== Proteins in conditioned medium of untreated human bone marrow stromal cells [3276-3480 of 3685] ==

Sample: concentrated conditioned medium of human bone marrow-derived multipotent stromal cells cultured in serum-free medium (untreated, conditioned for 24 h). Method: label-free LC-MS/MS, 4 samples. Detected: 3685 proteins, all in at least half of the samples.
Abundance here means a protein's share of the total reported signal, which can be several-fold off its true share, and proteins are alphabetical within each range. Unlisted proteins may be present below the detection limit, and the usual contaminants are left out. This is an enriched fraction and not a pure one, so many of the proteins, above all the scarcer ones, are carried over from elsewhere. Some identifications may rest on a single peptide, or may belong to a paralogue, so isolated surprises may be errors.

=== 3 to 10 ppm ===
ACACA; ACAP2; ACBD6; ACP7; ACSL3; ADAR; ADPRH; AFG3L2/ANK2; ANKMY2; APBB1IP; ARG1; ARMC8; ASAP1; ATG4B; ATP5PO; AVEN; BCLAF1; C12orf57; C19orf25; C4B.
C5orf22; CC2D1A; CCDC9; CCN3; CDC23; CDK7; CES2; CHCHD4; CHIA; CHSY1; CHURC1; CLDN11; CNOT7; COG5; COMMD6; COMMD8; CRADD; CRYGS; CRYL1; CSGALNACT2.
CSNK1E/CSNK1D; CTDP1; CXCL16; CYP20A1; CYTL1; DDX5; DGCR6L; DHX29; DNAJC2; EHBP1; EIF1AD; EIF2B4; ELAC1; EMC7; EXOC4; EXOSC4; F11; FADD; FAM120B; FAM168A.
FAT4; FBXO3; FLRT3; GABARAP/GABARAPL1; GABPA; GEMIN6; GIT2; GLMP; GNAL; GOLGA1; GOSR2; GRIPAP1; GSK3B/GSK3A; H1-0; H2AZ2/H2AZ1; HEATR3; HEPH; HHIP; HMGCL; HSPA14.
IFI35; IFITM1/IFITM2/IFITM3; IGF2BP2; IL13RA1; IMPDH1; IQGAP2; IRF2BP2; ITGA6; LRP10; MAP2K2; MAVS; MFSD1; MGLL; MGST3; MLLT11; MMP11; MPDU1; MRPL1; MRPL23; MRRF.
MTMR1; MYO6; NCR3LG1; NDUFA2; NDUFS1; NDUFS6; NFIX/NFIC/NFIB/…; NFKB1; NHLRC3; NLGN1; NMD3; NOP58; NUMA1; OXR1; PBXIP1; PCDHGB7; PGGT1B; PGLYRP2; PHLDB2; PIK3IP1.
PJA2; PMPCA; PNPT1; PPP1R11; PPP2R5E; PPP6R1; PSMG1; PTHLH; PXK; QPCTL; RAB12; RAB3GAP1; RAB6C/RAB6D; RABGEF1; RB1CC1; RBM25; RFLNA; RHOT2; RNF7; ROR1.
SAP30BP; SART1; SCG5; SECTM1; SEL1L; SELENOH; SERINC5; SH3BP4; SH3GLB2; SIDT2; SLC26A2; SLC9A1; SLIT3; SMC3; SMN1; SOD3; SPOCK3; SRRT; SSNA1; SSU72.
STARD9/KIF16B/KIF13A/…; STBD1; STK38; STOML2; STX10; SUOX; SYNPO; TAB1; TACC1; TBC1D10A; TBC1D4; TBC1D5; TERF2IP; TG; TMED8; TMEM165; TMEM87B; TOMM34; TOMM70; TRIP4.
TRMT9B; TSC22D2; TSEN15; TSPAN14; TTLL12; TUBG1/TUBG2; UBL4A; UBP1; URI1; VAMP5; VDAC3; VPS37B; VPS37C; WBP11; WDR11; WDR91; XIAP; XPO4; XPO5; XRCC1.
YIPF5; YLPM1; YTHDF2; ZFAND6; ZW10.